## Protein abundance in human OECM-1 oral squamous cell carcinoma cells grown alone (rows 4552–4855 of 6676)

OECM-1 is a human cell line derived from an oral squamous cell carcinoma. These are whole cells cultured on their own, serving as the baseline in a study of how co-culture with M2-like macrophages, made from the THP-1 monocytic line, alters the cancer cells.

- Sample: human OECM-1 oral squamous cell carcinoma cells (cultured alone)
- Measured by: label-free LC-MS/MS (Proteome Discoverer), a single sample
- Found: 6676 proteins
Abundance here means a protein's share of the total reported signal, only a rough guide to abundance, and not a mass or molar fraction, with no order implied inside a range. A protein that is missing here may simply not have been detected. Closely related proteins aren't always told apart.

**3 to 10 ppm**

| Gene | Protein |
| --- | --- |
| ABCB6 | ATP-binding cassette sub-family B member 6 |
| AFAP1L2 | Actin filament-associated protein 1-like 2 |
| AGPAT1 | 1-acyl-sn-glycerol-3-phosphate acyltransferase alpha |
| ALKBH1 | Nucleic acid dioxygenase ALKBH1 |
| ALKBH4 | Alpha-ketoglutarate-dependent dioxygenase alkB homolog 4 |
| ALKBH7 | Alpha-ketoglutarate-dependent dioxygenase alkB homolog 7, mitochondrial |
| AMOTL1 | Angiomotin-like protein 1 |
| ANGPTL4 | Angiopoietin-related protein 4 |
| AP1G2 | AP-1 complex subunit gamma-like 2 |
| APPL2 | DCC-interacting protein 13-beta |
| ARHGAP8 | Rho GTPase-activating protein 8 |
| ARHGEF10 | Rho guanine nucleotide exchange factor 10 |
| ARHGEF10L | Rho guanine nucleotide exchange factor 10-like protein |
| ARL15 | ADP-ribosylation factor-like protein 15 |
| ARL6IP4 | ADP-ribosylation factor-like protein 6-interacting protein 4 |
| ATF7IP | Activating transcription factor 7-interacting protein 1 |
| ATXN3 | Ataxin-3 |
| BACC1 | BPTF-associated chromatin complex component 1 |
| BANP | Protein BANP |
| BCL2L1 | Bcl-2-like protein 1 |
| BCOR | BCL-6 corepressor |
| BIN1 | Myc box-dependent-interacting protein 1 |
| C1orf122 | Uncharacterized protein C1orf122 |
| C2CD5 | C2 domain-containing protein 5 |
| C6orf120 | UPF0669 protein C6orf120 |
| CADM1 | Cell adhesion molecule 1 |
| CASP2 | Caspase-2 |
| CCDC85C | Coiled-coil domain-containing protein 85C |
| CCNT1 | Cyclin-T1 |
| CDCA2 | Cell division cycle-associated protein 2 |
| CDK8 | Cyclin-dependent kinase 8 |
| CEPT1 | Choline/ethanolaminephosphotransferase 1 |
| CHCHD1 | Small ribosomal subunit protein mS37 |
| CHST3 | Carbohydrate sulfotransferase 3 |
| CHURC1 | Protein Churchill |
| CLDND1 | Claudin domain-containing protein 1 |
| CNOT6 | CCR4-NOT transcription complex subunit 6 |
| COX6A1 | Cytochrome c oxidase subunit 6A1, mitochondrial |
| CTNNAL1 | Alpha-catulin |
| CWC15 | Spliceosome-associated protein CWC15 homolog |
| CXADR | Coxsackievirus and adenovirus receptor |
| CYBC1 | Cytochrome b-245 chaperone 1 |
| CYHR1 | Cysteine and histidine-rich protein 1 |
| DCAF11 | DDB1- and CUL4-associated factor 11 |
| DCAF6 | DDB1- and CUL4-associated factor 6 |
| DCUN1D4 | DCN1-like protein 4 |
| DDX60L | Probable ATP-dependent RNA helicase DDX60-like |
| DEGS1 | Sphingolipid delta(4)-desaturase DES1 |
| DENND10 | DENN domain-containing protein 10 |
| DGUOK | Deoxyguanosine kinase, mitochondrial |
| DHX33 | ATP-dependent RNA helicase DHX33 |
| DMAC1 | Distal membrane-arm assembly complex protein 1 |
| DMAC2L | ATP synthase subunit s, mitochondrial |
| DNAJC15 | DnaJ homolog subfamily C member 15 |
| DOCK1 | Dedicator of cytokinesis protein 1 |
| DOCK11 | Dedicator of cytokinesis protein 11 |
| DPH1 | 2-(3-amino-3-carboxypropyl)histidine synthase subunit 1 |
| DROSHA | Ribonuclease 3 |
| DYRK1A | Dual specificity tyrosine-phosphorylation-regulated kinase 1A |
| EDRF1 | Erythroid differentiation-related factor 1 |
| EEFSEC | Selenocysteine-specific elongation factor |
| ELP6 | Elongator complex protein 6 |
| EPB41L5 | Band 4.1-like protein 5 |
| ERCC6 | DNA excision repair protein ERCC-6 |
| EXT2 | Exostosin-2 |
| FAM234A | Protein FAM234A |
| FBLN1 | Fibulin-1 |
| FBXL8 | F-box/LRR-repeat protein 8 |
| FBXO42 | F-box only protein 42 |
| FBXO45 | F-box/SPRY domain-containing protein 1 |
| FMC1 | Protein FMC1 homolog |
| FOXP4 | Forkhead box protein P4 |
| FTSJ1 | tRNA (cytidine(32)/guanosine(34)-2'-O)-methyltransferase |
| GAB1 | GRB2-associated-binding protein 1 |
| GABARAP | Gamma-aminobutyric acid receptor-associated protein |
| GCC1 | GRIP and coiled-coil domain-containing protein 1 |
| GDPD3 | Lysophospholipase D GDPD3 |
| GEMIN6 | Gem-associated protein 6 |
| GM2A | Ganglioside GM2 activator |
| GOLGA1 | Golgin subfamily A member 1 |
| GRB7 | Growth factor receptor-bound protein 7 |
| GSTT1 | Glutathione S-transferase theta-1 |
| GTF2H2 | General transcription factor IIH subunit 2 |
| GTPBP6 | Putative GTP-binding protein 6 |
| GTSE1 | G2 and S phase-expressed protein 1 |
| HACD2 | Very-long-chain (3R)-3-hydroxyacyl-CoA dehydratase 2 |
| HDAC4 | Histone deacetylase 4 |
| HDHD2 | Haloacid dehalogenase-like hydrolase domain-containing protein 2 |
| HEATR6 | HEAT repeat-containing protein 6 |
| HERC5 | E3 ISG15--protein ligase HERC5 |
| HIGD1A | HIG1 domain family member 1A, mitochondrial |
| HIGD2A | HIG1 domain family member 2A, mitochondrial |
| HINT2 | Adenosine 5'-monophosphoramidase HINT2 |
| HLA-F | HLA class I histocompatibility antigen, alpha chain F |
| HOMER1 | Homer protein homolog 1 |
| HOOK2 | Protein Hook homolog 2 |
| HSP90AA4P | Putative heat shock protein HSP 90-alpha A4 |
| HTT | Huntingtin |
| HUS1 | Checkpoint protein HUS1 |
| IL1A | Interleukin-1 alpha |
| IL6ST | Interleukin-6 receptor subunit beta |
| IMP4 | U3 small nucleolar ribonucleoprotein protein IMP4 |
| INSR | Insulin receptor |
| INTS10 | Integrator complex subunit 10 |
| INTS12 | Integrator complex subunit 12 |
| INTS2 | Integrator complex subunit 2 |
| INTS4 | Integrator complex subunit 4 |
| INTS8 | Integrator complex subunit 8 |
| IP6K1 | Inositol hexakisphosphate kinase 1 |
| IRAK4 | Interleukin-1 receptor-associated kinase 4 |
| IRF6 | Interferon regulatory factor 6 |
| ISCA1 | Iron-sulfur cluster assembly 1 homolog, mitochondrial |
| ITGB8 | Integrin beta-8 |
| JAGN1 | Protein jagunal homolog 1 |
| KAT8 | Histone acetyltransferase KAT8 |
| KDM4A | Lysine-specific demethylase 4A |
| KDM4B | Lysine-specific demethylase 4B |
| KIAA1671 | Uncharacterized protein KIAA1671 |
| KIF13B | Kinesin-like protein KIF13B |
| KLHDC4 | Kelch domain-containing protein 4 |
| KLHL5 | Kelch-like protein 5 |
| L3HYPDH | Trans-3-hydroxy-L-proline dehydratase |
| LAMA4 | Laminin subunit alpha-4 |
| LAMB2 | Laminin subunit beta-2 |
| LAMTOR2 | Ragulator complex protein LAMTOR2 |
| LENG8 | Leukocyte receptor cluster member 8 |
| LRIF1 | Ligand-dependent nuclear receptor-interacting factor 1 |
| LTV1 | Protein LTV1 homolog |
| LYPD3 | Ly6/PLAUR domain-containing protein 3 |
| MAGEA6 | Melanoma-associated antigen 6 |
| MAL2 | Protein MAL2 |
| MAPKAP1 | Target of rapamycin complex 2 subunit MAPKAP1 |
| MAZ | Myc-associated zinc finger protein |
| MB21D2 | Nucleotidyltransferase MB21D2 |
| MCL1 | Induced myeloid leukemia cell differentiation protein Mcl-1 |
| MCUR1 | Mitochondrial calcium uniporter regulator 1 |
| MED30 | Mediator of RNA polymerase II transcription subunit 30 |
| MED31 | Mediator of RNA polymerase II transcription subunit 31 |
| MED4 | Mediator of RNA polymerase II transcription subunit 4 |
| MEF2D | Myocyte-specific enhancer factor 2D |
| MICAL3 | [F-actin]-monooxygenase MICAL3 |
| MIGA1 | Mitoguardin 1 |
| MMADHC | Cobalamin trafficking protein CblD |
| MND1 | Meiotic nuclear division protein 1 homolog |
| MOB1A | MOB kinase activator 1A |
| MPP7 | MAGUK p55 subfamily member 7 |
| MRPL32 | Large ribosomal subunit protein bL32m |
| MRPS21 | Small ribosomal subunit protein bS21m |
| MSMO1 | Methylsterol monooxygenase 1 |
| MT1X | Metallothionein-1X |
| MTA3 | Metastasis-associated protein MTA3 |
| MTG1 | Mitochondrial ribosome-associated GTPase 1 |
| MTHFSD | Methenyltetrahydrofolate synthase domain-containing protein |
| MTMR6 | Phosphatidylinositol-3,5-bisphosphate 3-phosphatase MTMR6 |
| MYL9 | Myosin regulatory light polypeptide 9 |
| MYO10 | Unconventional myosin-X |
| NECAP1 | Adaptin ear-binding coat-associated protein 1 |
| NEK9 | Serine/threonine-protein kinase Nek9 |
| NFATC2IP | NFATC2-interacting protein |
| NFIA | Nuclear factor 1 A-type |
| NFKBIE | NF-kappa-B inhibitor epsilon |
| NSL1 | Kinetochore-associated protein NSL1 homolog |
| NSMCE1 | Non-structural maintenance of chromosomes element 1 homolog |
| NT5DC3 | 5'-nucleotidase domain-containing protein 3 |
| NUDT16L1 | Tudor-interacting repair regulator protein |
| NXT1 | NTF2-related export protein 1 |
| OPTN | Optineurin |
| PAK1IP1 | p21-activated protein kinase-interacting protein 1 |
| PARS2 | Probable proline--tRNA ligase, mitochondrial |
| PCTP | Phosphatidylcholine transfer protein |
| PDCL | Phosducin-like protein |
| PDK1 | [Pyruvate dehydrogenase (acetyl-transferring)] kinase isozyme 1, mitochondrial |
| PERP | p53 apoptosis effector related to PMP-22 |
| PHF14 | PHD finger protein 14 |
| PIGG | GPI ethanolamine phosphate transferase 2, catalytic subunit |
| PIGU | GPI-anchor transamidase component PIGU |
| PKP4 | Plakophilin-4 |
| PLEKHA2 | Pleckstrin homology domain-containing family A member 2 |
| PLEKHO2 | Pleckstrin homology domain-containing family O member 2 |
| PNPLA2 | Patatin-like phospholipase domain-containing protein 2 |
| POGLUT3 | Protein O-glucosyltransferase 3 |
| POLG | DNA polymerase subunit gamma-1 |
| POLR1B | DNA-directed RNA polymerase I subunit RPA2 |
| POLR1F | DNA-directed RNA polymerase I subunit RPA43 |
| POM121C | Nuclear envelope pore membrane protein POM 121C |
| POTEI | POTE ankyrin domain family member I |
| PPAN | Suppressor of SWI4 1 homolog |
| PPCDC | Phosphopantothenoylcysteine decarboxylase |
| PPIC | Peptidyl-prolyl cis-trans isomerase C |
| PPIL2 | RING-type E3 ubiquitin-protein ligase PPIL2 |
| PPP1R11 | E3 ubiquitin-protein ligase PPP1R11 |
| PPP1R2 | Protein phosphatase inhibitor 2 |
| PPP2R3A | Serine/threonine-protein phosphatase 2A regulatory subunit B'' subunit alpha |
| PPP3CB | Serine/threonine-protein phosphatase 2B catalytic subunit beta isoform |
| PPP3R1 | Calcineurin subunit B type 1 |
| PPP6R2 | Serine/threonine-protein phosphatase 6 regulatory subunit 2 |
| PPTC7 | Protein phosphatase PTC7 homolog |
| PRCC | Proline-rich protein PRCC |
| PRKACB | cAMP-dependent protein kinase catalytic subunit beta |
| PRKCE | Protein kinase C epsilon type |
| PROM2 | Prominin-2 |
| PSMB10 | Proteasome subunit beta type-10 |
| PTP4A1 | Protein tyrosine phosphatase type IVA 1 |
| Q6ZSR9 | Uncharacterized protein FLJ45252 |
| RAB6C | Ras-related protein Rab-6C |
| RABAC1 | Prenylated Rab acceptor protein 1 |
| RAD1 | Cell cycle checkpoint protein RAD1 |
| RALGPS1 | Ras-specific guanine nucleotide-releasing factor RalGPS1 |
| RELCH | RAB11-binding protein RELCH |
| REPS2 | RalBP1-associated Eps domain-containing protein 2 |
| RFT1 | Man(5)GlcNAc(2)-PP-dolichol translocation protein RFT1 |
| RIOK2 | Serine/threonine-protein kinase RIO2 |
| RLF | Zinc finger protein Rlf |
| RNF14 | E3 ubiquitin-protein ligase RNF14 |
| RNF187 | E3 ubiquitin-protein ligase RNF187 |
| RNGTT | mRNA-capping enzyme |
| ROMO1 | Reactive oxygen species modulator 1 |
| RPL36AL | Ribosomal protein eL42-like |
| RPRD1A | Regulation of nuclear pre-mRNA domain-containing protein 1A |
| RSL24D1 | Probable ribosome biogenesis protein RLP24 |
| RXRA | Retinoic acid receptor RXR-alpha |
| SAMD1 | Sterile alpha motif domain-containing protein 1 |
| SEPHS2 | Selenide, water dikinase 2 |
| SFT2D3 | Vesicle transport protein SFT2C |
| SGF29 | SAGA-associated factor 29 |
| SHOC2 | Leucine-rich repeat protein SHOC-2 |
| SIN3B | Paired amphipathic helix protein Sin3b |
| SIPA1 | Signal-induced proliferation-associated protein 1 |
| SIRT3 | NAD-dependent protein deacetylase sirtuin-3, mitochondrial |
| SLC12A6 | Solute carrier family 12 member 6 |
| SLC12A9 | Solute carrier family 12 member 9 |
| SLC25A33 | Solute carrier family 25 member 33 |
| SLC27A4 | Long-chain fatty acid transport protein 4 |
| SLC35E1 | Solute carrier family 35 member E1 |
| SLC38A1 | Sodium-coupled neutral amino acid symporter 1 |
| SLC39A10 | Zinc transporter ZIP10 |
| SLC4A2 | Anion exchange protein 2 |
| SLC7A1 | High affinity cationic amino acid transporter 1 |
| SLC9A1 | Sodium/hydrogen exchanger 1 |
| SNAPIN | SNARE-associated protein Snapin |
| SNRNP27 | U4/U6.U5 small nuclear ribonucleoprotein 27 kDa protein |
| SNX33 | Sorting nexin-33 |
| SPAST | Spastin |
| SPPL2A | Signal peptide peptidase-like 2A |
| STARD10 | START domain-containing protein 10 |
| STK11IP | Serine/threonine-protein kinase 11-interacting protein |
| STXBP5 | Syntaxin-binding protein 5 |
| SURF6 | Surfeit locus protein 6 |
| TAF5 | Transcription initiation factor TFIID subunit 5 |
| TAF6L | TAF6-like RNA polymerase II p300/CBP-associated factor-associated factor 65 kDa subunit 6L |
| TANGO6 | Transport and Golgi organization protein 6 homolog |
| TARBP2 | RISC-loading complex subunit TARBP2 |
| TBC1D22A | TBC1 domain family member 22A |
| TBPL1 | TATA box-binding protein-like 1 |
| TERF2IP | Telomeric repeat-binding factor 2-interacting protein 1 |
| TEX2 | Testis-expressed protein 2 |
| TEX30 | Testis-expressed protein 30 |
| TFDP1 | Transcription factor Dp-1 |
| TK2 | Thymidine kinase 2, mitochondrial |
| TMCC3 | Transmembrane and coiled-coil domain protein 3 |
| TMEM41A | Transmembrane protein 41A |
| TMEM41B | Transmembrane protein 41B |
| TMSB10 | Thymosin beta-10 |
| TMUB2 | Transmembrane and ubiquitin-like domain-containing protein 2 |
| TMX4 | Thioredoxin-related transmembrane protein 4 |
| TNFRSF21 | Tumor necrosis factor receptor superfamily member 21 |
| TOP3A | DNA topoisomerase 3-alpha |
| TPRG1L | Tumor protein p63-regulated gene 1-like protein |
| TRPT1 | tRNA 2'-phosphotransferase 1 |
| TSC22D2 | TSC22 domain family protein 2 |
| TTC14 | Tetratricopeptide repeat protein 14 |
| TTC21B | Tetratricopeptide repeat protein 21B |
| TUFT1 | Tuftelin |
| TUT1 | Speckle targeted PIP5K1A-regulated poly(A) polymerase |
| TUT4 | Terminal uridylyltransferase 4 |
| TXNDC15 | Thioredoxin domain-containing protein 15 |
| TXNL4B | Thioredoxin-like protein 4B |
| TYK2 | Non-receptor tyrosine-protein kinase TYK2 |
| UBE2E1 | Ubiquitin-conjugating enzyme E2 E1 |
| UBE2J1 | Ubiquitin-conjugating enzyme E2 J1 |
| UBTD1 | Ubiquitin domain-containing protein 1 |
| UHRF2 | E3 ubiquitin-protein ligase UHRF2 |
| UNK | RING finger protein unkempt homolog |
| UQCC2 | Ubiquinol-cytochrome c reductase complex assembly factor 2 |
| USE1 | Vesicle transport protein USE1 |
| USP32 | Ubiquitin carboxyl-terminal hydrolase 32 |
| USP43 | Ubiquitin carboxyl-terminal hydrolase 43 |
| UTP11 | Probable U3 small nucleolar RNA-associated protein 11 |
| VANGL1 | Vang-like protein 1 |
| VPS13A | Intermembrane lipid transfer protein VPS13A |
| WDR45B | WD repeat domain phosphoinositide-interacting protein 3 |
| WDR81 | WD repeat-containing protein 81 |
| WHR1 | Winged helix repair factor 1 |
| XXYLT1 | Xyloside xylosyltransferase 1 |
| YIF1A | Protein YIF1A |
| YIPF3 | Protein YIPF3 |
| ZBTB10 | Zinc finger and BTB domain-containing protein 10 |
| ZFAND1 | AN1-type zinc finger protein 1 |
| ZFC3H1 | Zinc finger C3H1 domain-containing protein |
| ZMYM1 | Zinc finger MYM-type protein 1 |
| ZMYM3 | Zinc finger MYM-type protein 3 |
| ZNF281 | Zinc finger protein 281 |
| ZNG1B | Zinc-regulated GTPase metalloprotein activator 1B |
| ZYG11B | Protein zyg-11 homolog B |